== Modified nucleosides in total RNA of the hyperthermophilic archaeon Thermococcus kodakarensis ==

Thermococcus kodakarensis is a model hyperthermophilic archaeon that grows near 85 °C. Its total RNA was digested to nucleosides and profiled by targeted LC-MS/MS against a panel of modified nucleoside standards. Total RNA is mostly rRNA and tRNA, so these dominate the modification profile.

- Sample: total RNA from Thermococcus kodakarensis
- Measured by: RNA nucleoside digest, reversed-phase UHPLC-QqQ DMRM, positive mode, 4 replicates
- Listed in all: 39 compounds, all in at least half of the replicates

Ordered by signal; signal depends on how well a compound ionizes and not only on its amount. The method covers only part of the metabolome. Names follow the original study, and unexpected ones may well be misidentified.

rank,metabolite,detected_in
1,Adenosine,4/4
2,Guanosine,4/4
3,1-Methyladenosine,4/4
4,Cytidine,4/4
5,Uridine,4/4
6,"N6,N6-Dimethyladenosine",4/4
7,N4-Acetylcytidine,4/4
8,2'-O-Methylcytidine,4/4
9,2'-O-Methylguanosine,4/4
10,N4-Methylcytidine,4/4
11,5-Methylcytidine,4/4
12,1-Methylinosine,4/4
13,"N2,N2-Dimethylguanosine",4/4
14,1-Methylguanosine,4/4
15,N2-Methylguanosine,4/4
16,2-Thiocytidine,4/4
17,2'-O-Methyluridine,4/4
18,"N4,N4-Dimethylcytidine",4/4
19,Pseudouridine,4/4
20,5-Methyl-2-thiouridine,4/4
21,"N2,2'-O-Dimethylguanosine",4/4
22,4-Thiouridine,4/4
23,2-Thiouridine,4/4
24,N4-Acetyl-2'-O-methylcytidine,4/4
25,5-Carboxycytidine,2/4
26,"N2,7-Dimethylguanosine",4/4
27,3-Methyluridine,4/4
28,1-Methylpseudouridine,4/4
29,5-Methyldihydrouridine,4/4
30,5-Formylcytidine,4/4
31,N6-Hydroxymethyladenosine,4/4
32,3-(3-Amino-3-carboxypropyl)uridine,4/4
33,5-Carboxymethylaminomethyluridine,4/4
34,5-Methoxyuridine,4/4
35,N6-Acetyladenosine,4/4
36,"1,2'-O-Dimethyladenosine",4/4
37,5-Hydroxyuridine,4/4
38,2'-O-Methylinosine,4/4
39,5-Hydroxymethylcytidine,3/4

Cytidine modifications are prominent, including N4-acetylcytidine, N4-methylcytidine, N4,N4-dimethylcytidine and N4-acetyl-2'-O-methylcytidine. These are thought to stabilize RNA structure at high temperature in hyperthermophiles. Intensities reflect each nucleoside's ionization response as well as its abundance, so ranks are not molar amounts.